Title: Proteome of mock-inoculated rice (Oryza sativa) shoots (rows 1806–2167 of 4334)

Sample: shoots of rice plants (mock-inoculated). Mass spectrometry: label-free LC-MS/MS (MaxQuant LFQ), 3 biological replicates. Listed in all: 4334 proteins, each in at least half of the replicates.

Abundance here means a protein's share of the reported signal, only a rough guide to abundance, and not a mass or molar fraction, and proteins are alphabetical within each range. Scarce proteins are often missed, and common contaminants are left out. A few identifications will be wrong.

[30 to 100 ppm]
  Glucose-1-phosphate adenylyltransferase small subunit 1, chloroplastic/amyloplastic (AGPS1)
  Anthranilate synthase alpha subunit 2, chloroplastic (ASA2)
  Beta-glucosidase 28 (BGLU28)
  Probable cinnamyl alcohol dehydrogenase 3 (CAD3)
  Defensin-like protein CAL1 (CAL1)
  Probable histone-arginine methyltransferase CARM1 (CARM1)
  Calcineurin B-like protein 6 (CBL6)
  Cyclin-dependent kinase F-1 (CDKF-1)
  Probable cellulose synthase A catalytic subunit 2 [UDP-forming] (CESA2)
  Protein CHLOROPLAST ENHANCING STRESS TOLERANCE, chloroplastic (CEST)
  UDP-glycosyltransferase CGT (CGT)
  Chalcone synthase 1 (CHS1)
  Calcium-dependent protein kinase 15 (CPK15)
  COP9 signalosome complex subunit 6 (CSN6)
  Cyclase-like protein 1 (CYL1)
  Divinyl chlorophyllide a 8-vinyl-reductase, chloroplastic (DVR)
  Eukaryotic translation initiation factor 4E-1 (eIF4E)
  Eukaryotic translation initiation factor 6 (EIF6)
  Expansin-A7 (EXPA7)
  Expansin-B3 (EXPB3)
  CAAX prenyl protease 1 homolog (FACE1)
  Flap endonuclease 1-A (FEN1A)
  ATP-dependent zinc metalloprotease FTSH 5, mitochondrial (FTSH5/FTSH4)
  Starch synthase, chloroplastic/amyloplastic (GBSSII)
  Monothiol glutaredoxin-S11 (GRXS11)
  Methylthioribose-1-phosphate isomerase (IDI2)
  IAA-amino acid hydrolase ILR1-like 7 (ILL7)
  Plant intracellular Ras-group-related LRR protein 4 (IRL4)
  4-diphosphocytidyl-2-C-methyl-D-erythritol kinase, chloroplastic (ISPE)
  Os06g0148200 protein (LIP1)
  Expressed protein (LOC_Os03g02270)
  Glycosyl hydrolases family 16 protein, expressed (LOC_Os03g02610)
  Os03g0119300 protein (LOC_Os03g02750)
  non-specific serine/threonine protein kinase (LOC_Os03g04050)
  Expressed protein (LOC_Os03g06230)
  Os03g0200800 protein (LOC_Os03g10370)
  3-ketoacyl-CoA synthase (LOC_Os03g12030)
  glucan endo-1,3-beta-D-glucosidase (LOC_Os03g12140)
  ABC transporter family protein, putative, expressed (LOC_Os03g17180)
  ATP-dependent Clp protease proteolytic subunit (LOC_Os03g19510)
  RNA helicase (LOC_Os03g19960)
  Protein groES (LOC_Os03g25050)
  Novel plant SNARE 11, putative, expressed (LOC_Os03g25390)
  ICE-like protease p20 domain containing protein, expressed (LOC_Os03g27120)
  Os03g0390700 protein (LOC_Os03g27320)
  Trafficking protein particle complex subunit (LOC_Os03g28400)
  Ubiquinone biosynthesis protein (LOC_Os03g29180)
  ATP-dependent Clp protease proteolytic subunit (LOC_Os03g29810)
  Os03g0569900 protein (LOC_Os03g37270)
  Inositol-1-monophosphatase (LOC_Os03g39000)
  glycerophosphodiester phosphodiesterase (LOC_Os03g40670)
  DNAJ-like protein (LOC_Os03g44620)
  Os03g0666200 protein (LOC_Os03g46340)
  glucan endo-1,3-beta-D-glucosidase (LOC_Os03g46660)
  Os03g0679700 protein (LOC_Os03g47610)
  30S ribosomal protein S13, putative, expressed (LOC_Os03g49710)
  Os03g0811700 protein (LOC_Os03g59710)
  Multiple inositol polyphosphate phosphatase 1 (LOC_Os03g60370)
  NEDD8-activating enzyme E1 regulatory subunit (LOC_Os03g60550)
  Os03g0831800 protein (LOC_Os03g61630)
  Receptor-like serine/threonine-protein kinase (LOC_Os03g62180)
  Expressed protein (LOC_Os03g62420)
  Expressed protein (LOC_Os03g63380)
  Expressed protein (LOC_Os03g64020)
  Os10g0154000 protein (LOC_Os10g06540)
  Os10g0190000 protein (LOC_Os10g11260)
  Os10g0321700 protein (LOC_Os10g17454)
  Large secreted protein, putative, expressed (LOC_Os10g19880)
  Anther ethylene-upregulated protein ER1, putative, expressed (LOC_Os10g22950)
  Os10g0439600 protein (LOC_Os10g30370)
  Adaptin ear-binding coat-associated protein 2, putative, expressed (LOC_Os10g33630)
  Os10g0488100 protein (LOC_Os10g34670)
  Methionine aminopeptidase (LOC_Os10g36470)
  Os10g0520600 protein (LOC_Os10g37630)
  glutathione transferase (LOC_Os10g38489)
  Os10g0563000 protein (LOC_Os10g41340)
  KH domain-containing protein, putative, expressed (LOC_Os10g41440)
  Dynamin-related protein 1C, putative, expressed (LOC_Os10g41820)
  non-specific serine/threonine protein kinase (LOC_Os10g42110)
  NADH dehydrogenase [ubiquinone] 1 alpha subcomplex subunit 12 (LOC_Os10g42840)
  Dirigent protein (LOC_Os11g07680)
  Aspartic proteinase Asp1 (LOC_Os11g08100)
  Os11g0242400 protein (LOC_Os11g13850)
  GDA1/CD39 family protein, expressed (LOC_Os11g25260)
  Obtusifoliol 14-alpha demethylase (LOC_Os11g32240)
  KE2 family protein, expressed (LOC_Os11g36050)
  H/ACA ribonucleoprotein complex subunit (LOC_Os11g37080)
  NB-ARC domain containing protein, expressed (LOC_Os11g45050)
  Ethanolamine-phosphate cytidylyltransferase (LOC_Os12g02820)
  FHA domain containing protein, expressed (LOC_Os12g03070)
  non-reducing end alpha-L-arabinofuranosidase (LOC_Os12g03470)
  Long-chain-fatty-acid--CoA ligase (LOC_Os12g04990)
  ACT domain-containing protein ACR (LOC_Os12g05650)
  Os12g0165000 protein (LOC_Os12g06810)
  DNA-binding protein, putative, expressed (LOC_Os12g07260)
  Transmembrane 9 superfamily member (LOC_Os12g07670)
  Os12g0204500 protein (LOC_Os12g10320)
  non-specific serine/threonine protein kinase (LOC_Os12g10740)
  Os12g0407500 protein (LOC_Os12g21890)
  Os12g0502200 protein (LOC_Os12g31800)
  phenylalanine--tRNA ligase (LOC_Os12g34860)
  Os12g0541700 protein (LOC_Os12g35670)
  Expressed protein (LOC_Os12g38640)
  Os12g0641500 protein (LOC_Os12g44390)
  DNA replication licensing factor MCM2 (MCM2)
  Mitogen-activated protein kinase kinase 1 (MKK1)
  Membrane steroid-binding protein 2 (MSBP2)
  Peptide methionine sulfoxide reductase B3, chloroplastic (MSRB3)
  Cytochrome b (MT-CYB)
  Os01g0101200 protein (Os01g0101200)
  Carboxypeptidase (Os01g0158200)
  Os01g0191100 protein (Os01g0191100)
  Os01g0235400 protein (Os01g0235400)
  Os01g0250900 protein (Os01g0250900)
  soluble epoxide hydrolase (Os01g0255000)
  Probable U6 snRNA-associated Sm-like protein LSm4 (Os01g0256900)
  ATP-dependent Clp protease proteolytic subunit (Os01g0271400)
  Os01g0276200 protein (Os01g0276200)
  Glucosidase 2 subunit beta (Os01g0276800)
  Peptidyl-prolyl cis-trans isomerase (Os01g0284700)
  Os01g0296700 protein (Os01g0296700)
  Os01g0300600 protein (Os01g0300600)
  Os01g0317800 protein (Os01g0317800)
  Os01g0510600 protein (Os01g0510600)
  Os01g0566900 protein (Os01g0566900)
  Os01g0579900 protein (Os01g0579900)
  Os01g0613300 protein (Os01g0613300)
  Uroporphyrinogen decarboxylase 1, chloroplastic (Os01g0622300)
  Os01g0652100 protein (Os01g0652100)
  Os01g0717700 protein (Os01g0717700)
  Os01g0732100 protein (Os01g0732100)
  ubiquitinyl hydrolase 1 (Os01g0771400)
  Conserved oligomeric Golgi complex subunit 1 (Os01g0777000)
  Os01g0778800 protein (Os01g0778800)
  Os01g0787600 protein (Os01g0787600)
  Os01g0819900 protein (Os01g0819900)
  70 kDa heat shock protein (Os01g0840100)
  Os01g0849000 protein (Os01g0849000)
  Uricase (Os01g0865100)
  Os01g0866300 protein (Os01g0866300)
  aspartate kinase (Os01g0927900)
  Os01g0937100 protein (Os01g0937100)
  Pyrroline-5-carboxylate reductase (Os01g0948400)
  Os01g0974000 protein (Os01g0974000)
  Glutamate--tRNA ligase, chloroplastic/mitochondrial (Os02g0121000)
  Os02g0126600 protein (Os02g0126600)
  Ribose-phosphate pyrophosphokinase 1, chloroplastic (Os02g0127700)
  choline-phosphate cytidylyltransferase (Os02g0173500)
  Chorismate mutase (Os02g0180500)
  Os02g0187500 protein (Os02g0187500)
  Os02g0203700 protein (Os02g0203700)
  Beta-galactosidase 4 (Os02g0219200)
  Os02g0219800 protein (Os02g0219800)
  Os02g0259600 protein (Os02g0259600)
  Reticulon-like protein (Os02g0265900)
  Os02g0290600 protein (Os02g0290600)
  7-dehydrocholesterol reductase (Os02g0465400)
  Os02g0469200 protein (Os02g0469200)
  Os02g0469600 protein (Os02g0469600)
  Os02g0504500 protein (Os02g0504500)
  Os02g0530100 protein (Os02g0530100)
  Os02g0589000 protein (Os02g0589000)
  Os02g0596000 protein (Os02g0596000)
  Os02g0596500 protein (Os02g0596500)
  Os02g0638300 protein (Os02g0638300)
  Aldehyde dehydrogenase (Os02g0647900)
  Os02g0653800 protein (Os02g0653800)
  3-isopropylmalate dehydratase (Os02g0655300)
  Os02g0670500 protein (Os02g0670500)
  Os02g0690700 protein (Os02g0690700)
  Clustered mitochondria protein homolog (Os02g0717400)
  Transmembrane 9 superfamily member (Os02g0722300)
  Os02g0722800 protein (Os02g0722800)
  peptidylprolyl isomerase (Os02g0751600)
  Os02g0761400 protein (Os02g0761400)
  4-hydroxy-4-methyl-2-oxoglutarate aldolase (Os02g0762100)
  Os02g0767700 protein (Os02g0767700)
  1-aminocyclopropane-1-carboxylate oxidase 1 (Os02g0771600)
  Os02g0793300 protein (Os02g0793300)
  Os02g0804500 protein (Os02g0804500)
  Os02g0805600 protein (Os02g0805600)
  Os02g0815300 protein (Os02g0815300)
  V-type proton ATPase subunit F (Os02g0824700)
  Os03g0143300 protein (Os03g0143300)
  Os03g0151600 protein (Os03g0151600)
  superoxide dismutase (Os03g0219200)
  Os03g0222600 protein (Os03g0222600)
  U2 small nuclear ribonucleoprotein B'' (Os03g0298800)
  Probable nucleoredoxin 1-1 (Os03g0405500)
  Putative germin-like protein 3-2 (Os03g0651800)
  Os03g0686300 protein (Os03g0686300)
  Tetratricopeptide repeat protein 38 (Os03g0689900)
  Protein CASP (Os03g0710900)
  Os03g0721200 protein (Os03g0721200)
  Os03g0859100 protein (Os03g0859100)
  Probable inactive methyltransferase Os04g0175900 (Os04g0175900)
  Os04g0253000 protein (Os04g0253000)
  4-hydroxy-tetrahydrodipicolinate synthase (Os04g0254000)
  Amine oxidase (Os04g0269600)
  Os04g0270200 protein (Os04g0270200)
  Os04g0310500 protein (Os04g0310500)
  Os04g0337201 protein (Os04g0337201)
  Os04g0340300 protein (Os04g0340300)
  COP9 signalosome complex subunit 8 (Os04g0428900)
  Protein phosphatase methylesterase 1 (Os04g0443500)
  3-oxoacyl-[acyl-carrier-protein] synthase (Os04g0445700)
  Probable protein phosphatase 2C 41 (Os04g0452000)
  30S ribosomal protein 3, chloroplastic (Os04g0461100)
  Os04g0482800 protein (Os04g0482800)
  ATP-dependent Clp protease proteolytic subunit (Os04g0525600)
  Os04g0527800 protein (Os04g0527800)
  Os04g0534400 protein (Os04g0534400)
  Os04g0538166 protein (Os04g0538166)
  Os04g0545600 protein (Os04g0545600)
  Os04g0611267 protein (Os04g0611267)
  2,4-dienoyl-CoA reductase [(3E)-enoyl-CoA-producing] (Os04g0614000)
  Os04g0620066 protein (Os04g0620066)
  Os04g0636600 protein (Os04g0636600)
  beta-ketoacyl-[acyl-carrier-protein] synthase III (Os04g0643300)
  Os04g0665800 protein (Os04g0665800)
  Exocyst subunit Exo70 family protein (Os04g0685600)
  Os04g0691800 protein (Os04g0691800)
  Os05g0100800 protein (Os05g0100800)
  Os05g0105100 protein (Os05g0105100)
  Os05g0111200 protein (Os05g0111200)
  Os05g0168800 protein (Os05g0168800)
  Thioredoxin H4-2 (Os05g0169000)
  Cohesin subunit SA-3 (Os05g0188500)
  Os05g0244600 protein (Os05g0244600)
  Eukaryotic translation initiation factor 3 subunit I (Os05g0256000)
  Guanosine nucleotide diphosphate dissociation inhibitor (Os05g0304400)
  Small nuclear ribonucleoprotein Sm D2 (Os05g0314100)
  Os05g0345100 protein (Os05g0345100)
  Os05g0358400 protein (Os05g0358400)
  Os05g0386900 protein (Os05g0386900)
  Os05g0486700 protein (Os05g0486700)
  Os05g0490200 protein (Os05g0490200)
  Os05g0490700 protein (Os05g0490700)
  Os05g0542800 protein (Os05g0542800)
  Large ribosomal subunit protein eL43y (Os05g0557000/Os01g0679700)
  Os05g0590000 protein (Os05g0590000)
  non-specific serine/threonine protein kinase (Os05g0593800)
  Os05g0594800 protein (Os05g0594800)
  Dihydrolipoamide acetyltransferase component of pyruvate dehydrogenase complex (Os06g0105400)
  protein-tyrosine-phosphatase (Os06g0110100)
  Os06g0112100 protein (Os06g0112100)
  Os06g0112200 protein (Os06g0112200)
  Os06g0113150 protein (Os06g0113150)
  Os06g0136000 protein (Os06g0136000)
  phosphopyruvate hydratase (Os06g0136600)
  AP-1 complex subunit gamma (Os06g0167100)
  Glutathione peroxidase (Os06g0185900)
  Os06g0192100 protein (Os06g0192100)
  Os06g0219600 protein (Os06g0219600)
  Alpha-mannosidase (Os06g0245700)
  Os06g0254700 protein (Os06g0254700)
  Glucose-6-phosphate isomerase, cytosolic B (Os06g0256500)
  Os06g0305200 protein (Os06g0305200)
  Os06g0306600 protein (Os06g0306600)
  Selenoprotein O (Os06g0320700)
  Acetyltransferase component of pyruvate dehydrogenase complex (Os06g0499900)
  Phosphoglycerate kinase (Os06g0668200)
  Probable alpha-glucosidase Os06g0675700 (Os06g0675700)
  Os06g0678800 protein (Os06g0678800)
  Os06g0683200 protein (Os06g0683200)
  Os06g0702500 protein (Os06g0702500)
  Os06g0712200 protein (Os06g0712200)
  Os06g0712400 protein (Os06g0712400)
  Os06g0714200 protein (Os06g0714200)
  Os06g0724600 protein (Os06g0724600)
  Purple acid phosphatase (Os07g0111600)
  Os07g0123700 protein (Os07g0123700)
  Os07g0162400 protein (Os07g0162400)
  E2 ubiquitin-conjugating enzyme (Os07g0166800)
  Os07g0187700 protein (Os07g0187700)
  Os07g0204500 protein (Os07g0204500)
  Cytochrome b-c1 complex subunit 7 (Os07g0205000)
  Os07g0245100 protein (Os07g0245100)
  Os07g0413800 protein (Os07g0413800)
  Os07g0418000 protein (Os07g0418000)
  Beta-ureidopropionase (Os07g0485100)
  Os07g0557700 protein (Os07g0557700)
  Os07g0564700 protein (Os07g0564700)
  Os07g0620300 protein (Os07g0620300)
  Os07g0640100 protein (Os07g0640100)
  Carboxypeptidase (Os07g0656900)
  Thioredoxin reductase NTRC (Os07g0657900)
  Lon protease homolog, mitochondrial (Os07g0689300)
  Probable adenylate kinase 2, chloroplastic (Os08g0109300)
  COP9 signalosome complex subunit 3 (Os08g0119000)
  tyrosine--tRNA ligase (Os08g0150800)
  Os08g0156700 protein (Os08g0156700)
  Os08g0177700 protein (Os08g0177700)
  phosphoribosylamine--glycine ligase (Os08g0191200)
  Os08g0243900 protein (Os08g0243900)
  Os08g0248900 protein (Os08g0248900)
  Os08g0359000 protein (Os08g0359000)
  Os08g0390200 protein (Os08g0390200)
  Os08g0407200 protein (Os08g0407200)
  Os08g0430700 protein (Os08g0430700)
  Os08g0434100 protein (Os08g0434100)
  Os08g0439100 protein (Os08g0439100)
  Os08g0455800 protein (Os08g0455800)
  Os08g0512500 protein (Os08g0512500)
  Os08g0525700 protein (Os08g0525700)
  Methionine aminopeptidase 2 (Os08g0542000)
  Os08g0543600 protein (Os08g0543600)
  Os08g0550100 protein (Os08g0550100)
  NADH dehydrogenase [ubiquinone] iron-sulfur protein 5 (Os08g0556600)
  Os08g0562600 protein (Os08g0562600)
  non-specific serine/threonine protein kinase (Os09g0123300)
  Os09g0279400 protein (Os09g0279400)
  Os09g0280300 protein (Os09g0280300)
  Os09g0370200 protein (Os09g0370200)
  leucine--tRNA ligase (Os09g0378300)
  TPR repeat-containing thioredoxin TDX (Os09g0401200)
  Os09g0441400 protein (Os09g0441400)
  Os09g0482200 protein (Os09g0482200)
  glucan endo-1,3-beta-D-glucosidase (Os09g0502200)
  Uridine kinase (Os09g0505800)
  Os09g0529900 protein (Os09g0529900)
  Os09g0530000 protein (Os09g0530000)
  Os09g0542200 protein (Os09g0542200)
  Ubiquitin-fold modifier-conjugating enzyme 1 (Os10g0205200)
  Os10g0443200 protein (Os10g0443200)
  Os10g0576000 protein (Os10g0576000)
  Nucleoporin autopeptidase (Os12g0165900)
  3-hydroxyisobutyryl-CoA hydrolase (Os12g0264500)
  Peptidyl-prolyl cis-trans isomerase (OsCyp3)
  NAD-dependent isocitrate dehydrogenase c2 (OsIDHc:2)
  OSJNBa0029H02.25 protein (OSJNBa0029H02.25)
  OSJNBa0064D20.9 protein (OSJNBa0064D20.9)
  GrpE protein homolog (OSJNBa0084A10.6)
  Os01g0168300 protein (P0028E10.18)
  Os07g0105600 protein (P0617C02.114)
  Os07g0674400 protein (P0618H09.12)
  Os01g0367100 protein (P0784G04.3)
  Proteasome subunit alpha type-2 (PAB1)
  Protein disulfide isomerase-like 5-4 (PDIL5-4)
  Phototropin-2 (PHOT2)
  DEAD-box ATP-dependent RNA helicase 37 (PL10A)
  Peroxidase (prx123)
  Peroxidase (prx29)
  Peroxidase (prx88)
  Photosystem II 22 kDa protein 2, chloroplastic (PSBS2)
  Aspartate carbamoyltransferase, chloroplastic (PYRB)
  Large ribosomal subunit protein uL18c (RPL18)
  Small ribosomal subunit protein uS4c (rps4)
  Succinate dehydrogenase subunit 6, mitochondrial (SDH6)
  Soluble starch synthase 1, chloroplastic/amyloplastic (SS1)
  Dolichyl-diphosphooligosaccharide--protein glycosyltransferase subunit STT3A (STT3A)
  Sucrose synthase 4 (SUS4)
  26S proteasome regulatory subunit 6A homolog (TBP1)
  Mitochondrial import inner membrane translocase subunit Tim9 (TIM9)
  Transportin-1 (TRN1)
  Trafficking protein particle complex II-specific subunit 120 homolog (TRS120)
  Probable (S)-ureidoglycine aminohydrolase (UGLYAH)
  Malvidin galactosylase UGT88C3 (UGT88C3)
  Urease accessory protein G (UREG)
  Mitochondrial outer membrane protein porin 6 (VDAC6)
  Probable xylan O-acetyltransferase 11 (XOAT11)
  Photosystem I assembly protein Ycf4 (ycf4)